Pro-cathepsin H (CTSH) in Macaca mulatta

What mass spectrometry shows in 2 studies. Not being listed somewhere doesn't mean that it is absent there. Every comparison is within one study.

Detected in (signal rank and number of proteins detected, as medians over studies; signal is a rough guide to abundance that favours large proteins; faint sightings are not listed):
* spleen: no. 1200 of 6400 (1 study)
* liver: no. 1400 of 4900 (1 study)
* lung: no. 1800 of 6200 (1 study)
* stomach: no. 2000 of 6600 (1 study)
* thymus: no. 2000 of 6800 (1 study)
* ileocecum: no. 2100 of 5300 (1 study)
* kidney: no. 2300 of 5900 (1 study)
* adrenal gland: no. 2600 of 7100 (1 study)
* thyroid gland: no. 2200 of 5000 (1 study)
* duodenum: no. 2600 of 5900 (1 study)
* pancreas: no. 2500 of 5300 (1 study)
* cecum: no. 2900 of 6500 (1 study)
* skin of back: no. 3100 of 5300 (1 study)
* fallopian tube: no. 4000 of 6400 (1 study)

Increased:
* gestation day 135 vs day 85 [albumin-depleted amniotic fluid from pregnant rhesus macaques]: 2.2-fold (n=7)